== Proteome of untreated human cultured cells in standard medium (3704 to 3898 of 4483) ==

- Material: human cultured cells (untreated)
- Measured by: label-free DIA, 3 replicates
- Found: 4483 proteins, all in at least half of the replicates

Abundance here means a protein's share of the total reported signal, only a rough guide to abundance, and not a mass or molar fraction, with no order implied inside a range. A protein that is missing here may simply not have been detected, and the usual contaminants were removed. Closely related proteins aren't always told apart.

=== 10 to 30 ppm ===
- ABHD12
- ABT1
- ACADS
- ACTR5
- ADAM9
- ADGRL2
- AFF4
- ALG11
- ALG2
- ANKMY2
- ANKRD28
- ANKZF1
- ANLN
- ARAF
- ARAP1
- ARID3B
- ARL5B
- ARRB2
- AUH
- BAG4
- BAK1
- BORCS7
- BRIX1
- C17orf75
- C2CD5
- CAND2
- CCDC85C
- CD59
- CDKN2AIP
- CENPE
- CENPH
- CEP41
- CEP43
- CERT1
- CHAC2
- CHAF1A
- CHMP7
- CNOT11
- COG1
- COG4
- COQ8B
- COX7A2L
- CUSTOS
- CYFIP2
- DDX11
- DDX49
- DDX52
- DENND10
- DHX8
- DNAJC17
- DPF2
- DROSHA
- DYM
- DYNLT1
- EBNA1BP2
- EDRF1
- EEFSEC
- ERBIN
- ERC1
- ERI1
- ESF1
- FIBP
- FKBP15
- FLNC
- FPGT
- FRG1
- FSD1
- GHDC
- GLT8D1
- GOLGA5
- GPR180
- GPRASP2
- GRAMD1A
- GTF2B
- GTF2E1
- GTF2E2
- GXYLT1
- HAUS1
- HAUS6
- HEATR6
- HECTD3
- HELZ
- HMGN2
- HOOK3
- HSPA12A
- HTATIP2
- IGSF8
- INTS2
- ISYNA1
- JAK1
- JUP
- KDM5C
- KIAA2013
- KIF3A
- LIMD1
- MALSU1
- MARK3
- MCFD2
- MCU
- MORC2
- MRPL32
- MSH3
- MSI2
- MTIF3
- NBN
- NCSTN
- NDUFAF5
- NF1
- NFKB2
- NFKBIB
- NIP7
- NOC3L
- NSUN6
- OARD1
- ORC6
- PAIP2
- PBX2
- PDCD11
- PEX16
- PGM2L1
- PIAS1
- PIGU
- PLXNB2
- POLG2
- POLR1E
- PPCS
- PRCC
- PRKAR2B
- PRKD2
- PTBP2
- PTGR2
- PXN
- RACGAP1
- RAI14
- RBM28
- RBM5
- RELCH
- RHOB
- RMC1
- RMND5A
- RNGTT
- SAFB2
- SCAF8
- SCML2
- SCRN3
- SEC11C
- SENP3
- SETDB1
- SGPP1
- SH3BP1
- SIL1
- SKIC3
- SLBP
- SMAD2
- SNRNP27
- SNX18
- STX16
- STXBP1
- STXBP4
- SURF2
- TAF10
- TBK1
- TBP
- TBPL1
- TIPIN
- TJAP1
- TMEM161A
- TMF1
- TOM1L1
- TOR1B
- TP53BP2
- TPBG
- TRAF6
- TRIM26
- TUBGCP3
- UBE4B
- UNC119B
- VARS2
- VCPIP1
- VPS33B
- VPS36
- WAPL
- WASF1
- WASHC3
- WDR13
- WDR45B
- WTAP
- XIAP
- YAP1
- YLPM1
- ZC3H8
- ZFR
- ZNF638
- ZNF845
- ZNHIT6